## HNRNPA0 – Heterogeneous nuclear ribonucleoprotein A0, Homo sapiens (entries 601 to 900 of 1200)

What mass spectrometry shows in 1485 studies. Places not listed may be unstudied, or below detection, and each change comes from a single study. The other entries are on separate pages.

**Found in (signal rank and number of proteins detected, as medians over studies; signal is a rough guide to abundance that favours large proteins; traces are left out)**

pancreatic tumor epithelium | rank 740 of 3200 (1 study)
DKFZ-BT66 cells | rank 990 of 5700 (1 study)
duodenum | rank 450 of 1200 (1 study)
iPSC-derived microglia | rank 1100 of 6500 (3 studies, 840 to 3100)
appendix | rank 590 of 2000 (1 study)
monocyte-derived macrophages | rank 860 of 4300 (9 studies, middle half 770 to 1300)
epidermis | rank 620 of 2200 (2 studies, 290 to 960)
OCI-Ly1 cells | rank 1200 of 7900 (1 study)
colorectal tumor | rank 840 of 4000 (5 studies, 600 to 870)
SGBS preadipocytes | rank 680 of 2600 (1 study)
LN-18 cells | rank 630 of 2300 (1 study)
H226 cells | rank 750 of 3100 (1 study)
ARPE-19 cells | rank 1100 of 6600 (2 studies, 910 to 1300)
cholangiocytes | rank 1200 of 7500 (1 study)
myoblasts (Homo sapiens with Zika virus) | rank 770 of 3300 (1 study)
Caki-1 cells | rank 710 of 2800 (2 studies, 330 to 1100)
monocyte-derived dendritic cells | rank 620 of 2100 (1 study)
N/TERT-1 keratinocytes | rank 1100 of 6900 (1 study)
KURAMOCHI cells | rank 970 of 5100 (1 study)
DU145 cells | rank 1100 of 6200 (2 studies, 710 to 1400)
ABC-1 cells | rank 780 of 3300 (1 study)
colorectal cancer organoids | rank 1100 of 6200 (3 studies, 460 to 1300)
gingiva | rank 520 of 1400 (1 study)
keratinocytes | rank 870 of 4100 (6 studies, 360 to 2100)
ascending colon | rank 650 of 2300 (1 study)
lung tumor | rank 940 of 4700 (5 studies, 510 to 3000)
vertebra bone marrow | rank 1000 of 5400 (1 study)
aortic valve | rank 860 of 3800 (1 study)
trophoblast stem cells | rank 1000 of 5200 (2 studies, 880 to 1100)
AGS cells | rank 1000 of 5300 (3 studies, 590 to 1500)
naive pluripotent stem cells | rank 920 of 4300 (1 study)
pelvis | rank 1000 of 5400 (1 study)
subplate | rank 410 of 830 (1 study)
HFE cells | rank 590 of 1700 (1 study)
ES-2 cells | rank 1000 of 4800 (1 study)
granulosa cells | rank 920 of 4000 (4 studies, 470 to 1300)
Hep3B2.1-7 cells | rank 1200 of 6600 (1 study)
skin fibroblasts | rank 910 of 3900 (10 studies, middle half 660 to 1100)
chorionic villus | rank 380 of 680 (1 study)
H4 neuroglioma cells | rank 860 of 3500 (1 study)
Huh1 cells | rank 1100 of 5900 (2 studies, 720 to 1500)
mesangial cells | rank 1200 of 6800 (1 study)
organotypic epidermis | rank 1200 of 6700 (1 study)
differentiated neural progenitor cells | rank 1100 of 5900 (1 study)
VM-Cub-1 cells | rank 730 of 2400 (1 study)
brain | rank 1000 of 4900 (4 studies, 260 to 2800)
hTERT-BJ-5ta fibroblasts | rank 720 of 2300 (1 study)
pancreatic islets | rank 1000 of 4700 (3 studies, 300 to 1500)
stem cell-derived islets | rank 1000 of 4700 (1 study)
endothelial cells | rank 990 of 4300 (1 study)
lung | rank 850 of 3200 (10 studies, middle half 730 to 960)
OE19 cells | rank 860 of 3200 (1 study)
patient-derived tumoroids | rank 1200 of 6600 (1 study)
melanoma | rank 1300 of 7300 (3 studies, 660 to 2300)
breast | rank 780 of 2600 (5 studies, 680 to 3300)
dorsal subventricular zone | rank 430 of 770 (1 study)
cardiac fibroblasts | rank 870 of 3200 (2 studies, 860 to 870)
Flp-In T-REx 293 cells | rank 1400 of 8300 (1 study)
RERF-LC-KJ cells | rank 880 of 3300 (1 study)
brown adipocytes | rank 850 of 3100 (1 study)
SCC13 cells | rank 1000 of 4400 (1 study)
786-O cells | rank 680 of 1900 (2 studies, 460 to 900)
retinal pigment epithelium | rank 1300 of 7100 (1 study)
lymphoblastoid cells | rank 950 of 3600 (2 studies, 710 to 1200)
fibroblasts (Homo sapiens with Human betaherpesvirus 5) | rank 1300 of 6900 (1 study)
olfactory mucosa | rank 910 of 3300 (1 study)
breast lobules | rank 470 of 900 (1 study)
podocytes | rank 820 of 2700 (2 studies, 430 to 1200)
foreskin fibroblasts | rank 870 of 3000 (3 studies, 200 to 1800)
2-cell embryo | rank 1200 of 6100 (1 study)
B cells | rank 860 of 2900 (3 studies, 280 to 1300)
osteosarcoma cells | rank 1400 of 7100 (1 study)
HCC38 cells | rank 500 of 960 (1 study)
fibroblasts | rank 1200 of 5700 (6 studies, 350 to 2100)
1BR3-hTERT cells | rank 1400 of 7400 (1 study)
WI-38 cells | rank 820 of 2500 (1 study)
trophectoderm stem cells | rank 910 of 3000 (1 study)
intrahepatic cholangiocarcinoma cell lines | rank 860 of 2700 (1 study)
adrenal medulla | rank 820 of 2400 (1 study)
MDA-MB-231-LM2 cells | rank 1300 of 5600 (1 study)
intestinal organoid monolayers (Homo sapiens with microbial community) | rank 1300 of 6300 (1 study)
A549 cells (Homo sapiens with Simian adenovirus Y25 with Severe acute respiratory syndrome coronavirus 2) | rank 1300 of 6400 (1 study)
BT-549 cells | rank 1300 of 5900 (4 studies, 860 to 1800)
middle temporal gyrus | rank 970 of 3200 (1 study)
HCT-15 cells | rank 1300 of 5900 (2 studies, 520 to 2100)
cancer-associated fibroblasts | rank 1400 of 6700 (2 studies, 1100 to 1700)
NIH:OVCAR-3 cells | rank 1200 of 4900 (1 study)
myoblasts | rank 890 of 2700 (2 studies, 810 to 960)
heart | rank 1000 of 3600 (2 studies, 700 to 1400)
fibroblasts (Homo sapiens with human cytomegalovirus) | rank 1400 of 6600 (1 study)
THP-1 cells (Homo sapiens with Mycobacterium marinum) | rank 960 of 3100 (1 study)
subcutaneous adipose tissue | rank 1100 of 3900 (3 studies, 470 to 1700)
HCCLM3 cells | rank 1300 of 5800 (1 study)
pelvis bone marrow | rank 1300 of 5500 (1 study)
meningioma | rank 820 of 2100 (1 study)
prostate | rank 890 of 2500 (4 studies, 280 to 1700)
macrophages | rank 1100 of 3900 (1 study)
pancreatic stroma | rank 800 of 2000 (1 study)
sensorimotor cortex | rank 1000 of 3200 (1 study)
kidney cortex | rank 1200 of 4600 (2 studies, 1100 to 1300)
testis | rank 1100 of 3900 (2 studies, 760 to 1500)
HMEC-1 cells | rank 1000 of 3300 (1 study)
mitral valve | rank 980 of 3000 (1 study)
cervical squamous cell carcinoma cells | rank 1400 of 6300 (1 study)
glomeruli | rank 1100 of 3800 (2 studies, 670 to 1600)
upper respiratory tract swabs (Homo sapiens with Severe acute respiratory syndrome coronavirus 2) | rank 640 of 1200 (1 study)
cerebellar white matter | rank 550 of 890 (1 study)
92-1 cells | rank 1000 of 2900 (1 study)
anus | rank 940 of 2600 (1 study)
skin | rank 910 of 2400 (12 studies, middle half 830 to 1100)
leukocytes | rank 550 of 880 (1 study)
distal colon | rank 740 of 1600 (1 study)
proximal colon | rank 740 of 1600 (1 study)
kidney | rank 1000 of 3100 (8 studies, middle half 630 to 1300)
bronchoalveolar lavage fluid | rank 1300 of 4600 (1 study)
HepaRG cells | rank 900 of 2300 (2 studies, 900 to 910)
mammary gland | rank 580 of 950 (1 study)
germinal vesicle oocytes | rank 1500 of 6000 (1 study)
NCI-H929 cells | rank 1800 of 8500 (1 study)
MFM223 and MDA-MB-231 cells | rank 1600 of 6900 (1 study)
MCF7-TR cells | rank 690 of 1300 (1 study)
olfactory bulb | rank 1100 of 3000 (2 studies, 600 to 1500)
HFFF-TERT fibroblasts | rank 1600 of 6900 (2 studies, 1500 to 1700)
SiHa cells | rank 740 of 1400 (1 study)
ovarian clear cell carcinoma cells | rank 1500 of 6100 (1 study)
parietal cortex | rank 1200 of 3700 (1 study)
SNU-423 cells | rank 1600 of 6600 (1 study)
HFFF-TERT fibroblasts (Homo sapiens with Vaccinia virus) | rank 1600 of 6900 (2 studies, 1500 to 1800)
MEL202 R625G-DEG cells | rank 1800 of 7900 (1 study)
placenta | rank 920 of 2100 (2 studies, 890 to 950)
UPMM3 cells | rank 1100 of 3200 (1 study)
giant cell tumor of bone cells | rank 1700 of 7000 (1 study)
hepatocyte-like cells | rank 1200 of 3300 (1 study)
bile duct | rank 1100 of 2800 (2 studies, 460 to 1700)
RC-K8 cells | rank 1800 of 7800 (1 study)
anterior lens capsule | rank 1600 of 5500 (1 study)
coronary artery smooth muscle cells | rank 1300 of 3600 (2 studies, 1200 to 1400)
Tig120 fibroblasts | rank 1200 of 3500 (1 study)
glomerulus | rank 920 of 1900 (3 studies, 540 to 1100)
CaOV3 cells | rank 1500 of 5000 (1 study)
bone marrow stromal stem cells | rank 1300 of 3700 (1 study)
skull | rank 1500 of 5100 (1 study)
urothelial cells (Homo sapiens with BK polyomavirus) | rank 1900 of 7500 (1 study)
temporal cortex | rank 1500 of 4800 (2 studies, 1300 to 1700)
muscle-tendon tissue | rank 1200 of 3000 (1 study)
fibroblastic foci | rank 970 of 2000 (2 studies, 170 to 1800)
colon mucosa | rank 1300 of 3700 (4 studies, 1000 to 1400)
placenta barrier model | rank 1900 of 7000 (1 study)
gastric tumor tissue immune cells | rank 900 of 1600 (1 study)
urothelial tumoroids | rank 1400 of 3800 (1 study)
intestine | rank 1100 of 2400 (2 studies, 870 to 1300)
liver | rank 1500 of 4700 (21 studies, middle half 1100 to 1900)
LM2 cells | rank 1900 of 7400 (1 study)
skeletal muscle fibers | rank 1100 of 2200 (1 study)
SW1710 cells | rank 1100 of 2500 (1 study)
terminal ileum | rank 890 of 1500 (1 study)
dermal microvascular endothelial cells | rank 1900 of 6700 (2 studies, 720 to 3000)
osteoblasts | rank 1900 of 7100 (1 study)
skeletal muscle myotubes | rank 1300 of 3400 (2 studies, 700 to 2000)
occipital cortex | rank 1400 of 3800 (1 study)
3D bone model | rank 1300 of 3300 (1 study)
kidney tubulointerstitium | rank 1900 of 6800 (1 study)
decidua | rank 1000 of 1900 (1 study)
urothelial tumor cells | rank 1400 of 3700 (1 study)
low-grade serous ovarian cancer cells | rank 1400 of 3400 (1 study)
gingival fibroblasts (Homo sapiens with Human alphaherpesvirus 1) | rank 1700 of 5200 (1 study)
urothelial cells | rank 2100 of 7500 (1 study)
HK-2 cells | rank 1600 of 4600 (2 studies, 310 to 2900)
right atrium | rank 1700 of 5200 (2 studies, 1600 to 1800)
ileum | rank 1400 of 3500 (1 study)
H292 cells | rank 990 of 1700 (1 study)
blood neutrophils | rank 1500 of 4000 (6 studies, 850 to 1800)
C-33 A cells | rank 900 of 1400 (1 study)
visceral adipose tissue | rank 1200 of 2300 (3 studies, 880 to 1400)
fibroblasts (Homo sapiens with Murine respirovirus) | rank 2100 of 7300 (1 study)
cerebral cortex | rank 1700 of 4600 (6 studies, 170 to 3100)
neuroepithelial stem cells | rank 1400 of 3200 (1 study)
JJN-3 cells | rank 2300 of 8400 (1 study)
medulla oblongata | rank 1400 of 2900 (1 study)
stratum corneum | rank 1500 of 3500 (1 study)
cultured breast cell line | rank 2100 of 6900 (1 study)
left ventricle | rank 1800 of 5000 (5 studies, 1100 to 2100)
HFFF-TERT fibroblasts (Homo sapiens with human cytomegalovirus) | rank 1900 of 5800 (1 study)
entorhinal cortex | rank 1800 of 4800 (1 study)
colon goblet cells | rank 2100 of 6800 (1 study)
thyroid | rank 1100 of 1900 (3 studies, 540 to 1200)
soleus muscle | rank 1500 of 3600 (1 study)
nasal mucosa | rank 1600 of 4000 (1 study)
craniopharyngioma | rank 1600 of 3600 (1 study)
pancreas | rank 1300 of 2600 (5 studies, 430 to 1900)
UPMD2 cells | rank 1500 of 3200 (1 study)
ReN-derived astrocytes | rank 1300 of 2300 (1 study)
heart left ventricle | rank 2000 of 5600 (2 studies, 1300 to 2600)
carotid atherosclerotic plaque | rank 1800 of 4400 (1 study)
synovial membrane | rank 2200 of 7000 (1 study)
seminal vesicle | rank 1200 of 1800 (1 study)
kidney tubules | rank 1900 of 5000 (1 study)
bone marrow mesenchymal stem cells | rank 1700 of 4000 (3 studies, 1100 to 1900)
temporal lobe | rank 1700 of 3800 (1 study)
small airway | rank 1400 of 2600 (1 study)
motor cortex | rank 1500 of 3000 (1 study)
pancreatic tumor stroma | rank 1200 of 1900 (1 study)
SUIT-2.028 cells | rank 1200 of 1700 (1 study)
femoral artery | rank 1700 of 3600 (1 study)
skeletal muscle | rank 1600 of 3200 (7 studies, 1300 to 2800)
frontal cortex | rank 1700 of 3500 (4 studies, 280 to 1800)
prefrontal cortex | rank 2700 of 8500 (1 study)
skull bone marrow | rank 1900 of 4300 (1 study)
infrarenal aorta | rank 1400 of 2300 (1 study)
honeycomb cyst airway | rank 1700 of 3500 (1 study)
white matter | rank 1700 of 3600 (3 studies, 1300 to 2300)
left atrium | rank 2100 of 5300 (1 study)
HFF cells infected with parasites (Toxoplasma gondii with Homo sapiens) | rank 1800 of 4000 (1 study)
THP-1 macrophages (Homo sapiens with Vaccinia virus) | rank 2500 of 7200 (1 study)
NCI-H292 cells | rank 1300 of 2000 (1 study)
sonicate fluid | rank 1500 of 2700 (1 study)
gingival crevicular fluid (Homo sapiens with microbial community) | rank 1500 of 2500 (1 study)
primary hepatocytes | rank 2200 of 5400 (2 studies, 1800 to 2600)
hippocampus | rank 1900 of 4100 (4 studies, 800 to 2300)
UPMM2 cells | rank 1600 of 3000 (1 study)
HFFF-TERT fibroblasts (Homo sapiens with Human betaherpesvirus 5) | rank 2500 of 7000 (2 studies, 2500 to 2600)
right atrial appendage | rank 1900 of 3900 (1 study)
HCA2 fibroblasts | rank 1400 of 2000 (1 study)
thoracic aorta | rank 2600 of 6800 (1 study)
differentiated neurons | rank 1800 of 3200 (1 study)
renal proximal tubular epithelial cells (Homo sapiens with BK polyomavirus) | rank 2800 of 7500 (1 study)
HaCaT cells (Homo sapiens with Human alphaherpesvirus 1) | rank 2500 of 5800 (1 study)
thrombus | rank 1600 of 2300 (1 study)
mammary xenograft tumor (Homo sapiens with Mus musculus) | rank 3000 of 8100 (1 study)
epithelium overlying fibroblastic foci | rank 1700 of 2500 (1 study)
right ventricle myocardium | rank 1700 of 2600 (1 study)
renal proximal tubular epithelial cells | rank 2900 of 7500 (1 study)
MRC-5 cells (Homo sapiens with Simian adenovirus Y25 with Severe acute respiratory syndrome coronavirus 2) | rank 2600 of 5900 (1 study)
myocardium | rank 1800 of 2800 (1 study)
brainstem | rank 2200 of 4000 (1 study)
HFFF2 cells (Homo sapiens with Human betaherpesvirus 5) | rank 2800 of 6800 (1 study)
aortic smooth muscle cells | rank 2500 of 5300 (1 study)
substantia nigra | rank 2400 of 4800 (3 studies, 840 to 3100)
premotor cortex | rank 2200 of 3700 (1 study)
iris | rank 1900 of 2800 (1 study)
left ventricle myocardium | rank 1900 of 2700 (2 studies, 1800 to 2000)
HFFF2 cells | rank 3000 of 6700 (1 study)
cultured adipocytes | rank 3000 of 6000 (1 study)
CA1 region of hippocampus | rank 3000 of 5300 (1 study)
perirhinal cortex | rank 3000 of 4900 (1 study)
K029A cells | rank 3700 of 6600 (1 study)
pleura | rank 3600 of 5500 (1 study)

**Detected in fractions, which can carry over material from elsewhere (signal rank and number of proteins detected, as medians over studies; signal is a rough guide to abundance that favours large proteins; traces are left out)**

HEK293F cells, nucleus | rank 63 of 5100 (1 study)
U2OS cells, chromatin | rank 60 of 3600 (2 studies, 45 to 75)
OE21 cells, culture medium | rank 41 of 1200 (1 study)
REH cells, nucleus | rank 44 of 1400 (1 study)
HAP1 cells, nucleus | rank 68 of 2400 (1 study)
frontal cortex, sarkosyl-insoluble fraction | rank 66 of 2100 (1 study)
HEK293 cells, Sarkosyl-soluble fraction | rank 89 of 3300 (1 study)
U2OS cells, nucleus | rank 75 of 2300 (2 studies, 53 to 97)
Jurkat cells, nucleus | rank 72 of 1900 (1 study)
BEAS-2B cells, nucleus | rank 110 of 3600 (1 study)
naive pluripotent stem cells, chromatin | rank 140 of 5600 (1 study)
NGP cells, plasma membrane | rank 140 of 5500 (1 study)
cerebral cortex, sarkosyl-insoluble fraction | rank 86 of 1800 (1 study)
HEK293 cells, nucleus | rank 72 of 1200 (1 study)
kidney organoids, extracellular matrix | rank 140 of 3500 (1 study)
A549 cells, nucleus | rank 97 of 1500 (1 study)
HEK293 cells, chromatin | rank 180 of 4500 (1 study)
HEK293T cells, microsomes | rank 220 of 6400 (1 study)
MDA-MB-231 cells, nucleus | rank 190 of 4600 (1 study)
HEK293 cells, polysome fractions 9-10 | rank 160 of 2900 (1 study)
IMR-90 cells, insoluble fraction | rank 250 of 7300 (1 study)
HEK293 cells, nucleoplasm | rank 180 of 3700 (2 studies, 62 to 290)
RPE1 cells, DNA-protein cross-links | rank 140 of 2200 (1 study)
HCT116 cells, nucleus | rank 170 of 3100 (4 studies, 82 to 530)
T98G cells, culture medium | rank 67 of 450 (1 study)
SU-DHL-5 cells, chromatin | rank 180 of 3400 (1 study)
KBM-7 cells, chromatin | rank 190 of 3200 (1 study)
SH-SY5Y cells, extracellular neuromelanin-like granules | rank 150 of 1900 (1 study)
HD-MB03 cells, nucleus | rank 170 of 2200 (1 study)
RPE1 cells, chromatin | rank 250 of 4600 (1 study)
KU812 cells, RNA-binding proteome | rank 140 of 1400 (1 study)
H1299 cells, nuclear inclusions | rank 220 of 3300 (1 study)
cerebral cortex, microvessels | rank 300 of 6100 (1 study)
Huh7 cells, polysomes (Homo sapiens with Zika virus) | rank 120 of 960 (1 study)
HEK293 cells, polysome fractions 11-20 | rank 190 of 2300 (1 study)
Huh7 cells, polysomes (Homo sapiens with Poliovirus) | rank 130 of 990 (1 study)
kidney organoids, cellular fraction | rank 270 of 4100 (1 study)
BLaER1 cells, chromatin | rank 300 of 4800 (1 study)
fetal cortex cerebroids, soluble ECM fraction | rank 240 of 2800 (1 study)
KE-37 cells, centrosomes | rank 250 of 3000 (1 study)
rhabdomyosarcoma cells, membranes | rank 300 of 4500 (1 study)
MIA PaCa-2 cells, membranes | rank 220 of 2300 (1 study)
Huh7 cells, polysomes (Homo sapiens with Dengue virus) | rank 140 of 880 (1 study)
U2OS cells, microtubule-enriched residue | rank 250 of 2800 (1 study)
NLF cells, plasma membrane | rank 310 of 4300 (1 study)
Huh7 cells, polysomes | rank 150 of 990 (1 study)
HEK293 cells, exported nanoparticle-condensate complexes | rank 260 of 2500 (1 study)
fetal cortex cerebroids, cellular CHAPS-soluble fraction | rank 260 of 2700 (1 study)
SH-SY5Y cells, cell surface | rank 250 of 2300 (1 study)
lung, insoluble fraction | rank 200 of 1400 (1 study)
aorta, heparin cation exchange peak | rank 230 of 1900 (1 study)
brain tumor, extracellular matrix | rank 99 of 340 (1 study)
fibroblasts, nucleus (Homo sapiens with Murine respirovirus) | rank 460 of 6600 (1 study)